Os03g0836200 (Os03g0836200 protein), Oryza sativa

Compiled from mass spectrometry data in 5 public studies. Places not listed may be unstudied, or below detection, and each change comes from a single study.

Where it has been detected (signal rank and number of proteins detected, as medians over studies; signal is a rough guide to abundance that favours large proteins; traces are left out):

- cultured cells; #440 of 1900 (1 study)
- leaf; #1400 of 7800 (3 studies, 950 to 4300)
- seed; #2500 of 6000 (1 study)
- seedling; #2100 of 4200 (1 study)

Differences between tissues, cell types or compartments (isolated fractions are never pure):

- seed vs leaf [Oryza sativa]: 3.3× lower (n=3)